## MT1G Metallothionein-1G in Homo sapiens

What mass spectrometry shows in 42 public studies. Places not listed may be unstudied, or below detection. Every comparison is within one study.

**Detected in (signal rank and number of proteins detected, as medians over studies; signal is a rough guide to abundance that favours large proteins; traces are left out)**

- thyroid	rank 84 of 2200 (1 study)
- terminal ileum	rank 97 of 1500 (1 study)
- medulla oblongata	rank 170 of 2900 (1 study)
- primary hepatocytes	rank 290 of 4900 (3 studies, 57 to 940)
- frontal cortex	rank 330 of 5300 (2 studies, 290 to 370)
- temporal lobe	rank 350 of 3800 (1 study)
- retina	rank 260 of 2100 (1 study)
- hepatocyte spheroids	rank 350 of 3700 (1 study)
- renal proximal tubular epithelial cells	rank 540 of 7500 (1 study)
- articular chondrocytes	rank 550 of 7200 (1 study)
- anus	rank 340 of 2600 (1 study)
- renal proximal tubular epithelial cells (Homo sapiens with BK polyomavirus)	rank 600 of 7500 (1 study)
- K029A cells	rank 620 of 6300 (1 study)
- proximal colon	rank 340 of 1600 (1 study)
- occipital cortex	rank 540 of 3800 (1 study)
- parietal cortex	rank 550 of 3700 (1 study)
- foreskin fibroblasts	rank 820 of 7200 (1 study)
- Huh7 cells (Homo sapiens with Poliovirus)	rank 430 of 1800 (1 study)
- distal colon	rank 420 of 1600 (1 study)
- endometrium	rank 770 of 4000 (1 study)
- kidney organoids	rank 800 of 4200 (1 study)
- Huh7 cells (Homo sapiens with Zika virus)	rank 640 of 1800 (1 study)
- urothelial cells (Homo sapiens with BK polyomavirus)	rank 1300 of 7500 (1 study)
- urothelial cells	rank 1400 of 7500 (1 study)
- adrenal gland	rank 1000 of 3600 (1 study)
- thrombus	rank 880 of 2300 (1 study)
- 3D bone model	rank 1100 of 3300 (1 study)
- ovarian tumor	rank 1800 of 7300 (1 study)
- seminal vesicle	rank 960 of 1800 (1 study)
- Huh7 cells (Homo sapiens with Dengue virus)	rank 980 of 1800 (1 study)
- kidney cortex	rank 1900 of 6200 (1 study)
- kidney tubulointerstitium	rank 2000 of 6800 (1 study)
- mobilized peripheral blood CD34+ cells	rank 2300 of 8300 (1 study)
- hepatocytes	rank 1700 of 3800 (2 studies, 1300 to 2100)
- kidney tubules	rank 2000 of 5000 (1 study)
- cartilage chondrocytes	rank 1600 of 3100 (1 study)
- NALM-6 cells	rank 2800 of 8100 (1 study)
- infrarenal aorta	rank 1600 of 2300 (1 study)
- THP-1 cells	rank 3100 of 7100 (1 study)
- BT-20 cells	rank 3300 of 8100 (1 study)
- tumor	rank 3300 of 6200 (1 study)
- leukemic stem/progenitor cells	rank 3900 of 7800 (1 study)
- hippocampus	rank 2900 of 4200 (1 study)
- Hs 578T cells	rank 3500 of 5800 (1 study)

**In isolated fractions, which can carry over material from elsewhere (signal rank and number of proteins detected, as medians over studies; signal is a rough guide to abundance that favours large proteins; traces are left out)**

- liver, RIPA-soluble fraction	rank 58 of 2200 (1 study)
- fibroblasts, virions (human cytomegalovirus with Homo sapiens)	rank 89 of 400 (1 study)
- HBEC34-KT cells, culture medium	rank 180 of 1400 (1 study)
- Huh7 cells, polysomes	rank 200 of 1100 (1 study)
- urine, extracellular vesicles	rank 310 of 1600 (4 studies, 170 to 510)
- seminal plasma, extracellular vesicles	rank 550 of 2200 (1 study)
- naive pluripotent stem cells, chromatin	rank 980 of 5600 (1 study)

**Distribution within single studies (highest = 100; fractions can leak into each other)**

- foreskin fibroblasts 100, induced pluripotent stem cells 55, embryoid bodies 8
- RKO cells 100, induced pluripotent stem cells 48, HT-29 cells 19
- terminal ileum 100, proximal colon 24, distal colon 17

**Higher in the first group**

- 5 µM CdCl2 (24 h) vs untreated — human BEAS-2B bronchial epithelial cells — quantified only in 5 µM Cd (n=6)
- day 17 of differentiation vs day 0 — human induced pluripotent stem cells differentiated into keratinocytes in culture — quantified only in Day 17 (n=5)
- ONECUT2 induction with doxycycline vs uninduced — human NCI-H510 small cell lung cancer cells with doxycycline-inducible ONECUT2 — 2.5× (n=4)
- ST8Sia2 siRNA silencing vs transfection reagent alone, both infected with T. cruzi — human SH-SY5Y neuroblastoma cells infected with Trypanosoma cruzi — 1.9× (n=3)

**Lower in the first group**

- embryoid bodies vs iPSCs — embryoid bodies differentiated from human hi12 iPSCs vs human hi12 induced pluripotent stem cells — 6.8× (n=3)
- CD44 siRNA knockdown vs control — human Hs578T breast cancer cells — 2× (n=3)
- aneurysm tissue without thrombus vs control aorta — infrarenal abdominal aorta tissue from human adults — 2.6× (n=5)
- passage 0 vs day 17 of differentiation — human induced pluripotent stem cells differentiated into keratinocytes in culture — quantified only in Day 17 (n=5)
- CD44 siRNA knockdown vs control — human MDA-MB-231 breast cancer cells — 1.4× (n=3)

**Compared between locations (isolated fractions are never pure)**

- fibroblasts vs iPSCs — Homo sapiens — 1.8× higher (n=3)
- HT-29 cells vs iPSCs — Homo sapiens — 2.4× lower (n=3)
- RKO cells vs iPSCs — Homo sapiens — 2.1× higher (n=3)